RHTO_07734 (Histone H2A) in Rhodotorula toruloides

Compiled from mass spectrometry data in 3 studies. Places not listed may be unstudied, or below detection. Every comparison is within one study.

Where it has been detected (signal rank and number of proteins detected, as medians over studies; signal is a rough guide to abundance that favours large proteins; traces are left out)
- cultured cells; no. 170 of 2800 (3 studies, 32 to 340)

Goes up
- Rhodotorula toruloides cells grown on xylose in batch bioreactors | 120 h stationary phase vs 48 h exponential phase | 2.1x (n=3)
- Rhodotorula toruloides cells grown on xylose in batch bioreactors | 168 h late stationary phase vs 48 h exponential phase | 2.2x (n=3)

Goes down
- Rhodotorula toruloides cells grown on xylose in batch bioreactors | adapted strain with 20 mmol/L H2O2 (171 h) vs parental strain without H2O2 (168 h), both in late stationary phase | 1.5x (n=3)